# Uncharacterized protein Rv1278 (Rv1278) in Mycobacterium tuberculosis

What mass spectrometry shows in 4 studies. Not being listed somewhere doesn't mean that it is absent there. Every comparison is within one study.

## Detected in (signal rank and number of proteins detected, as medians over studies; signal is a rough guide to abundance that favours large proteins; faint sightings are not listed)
  cultured cells  no. 1400 of 2100 (2 studies, 1200 to 1600)

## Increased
  Mycobacterium tuberculosis H37Ra cells grown in 7H9 medium with OADC | corramycin (0.125x MIC, 5 d) vs DMSO | 9.5-fold (n=4)

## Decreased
  cell lysate of Mycobacterium tuberculosis clinical isolate S169 cultures | acid stress pH 4.5 vs pH 6.5 | 5.3-fold (n=3)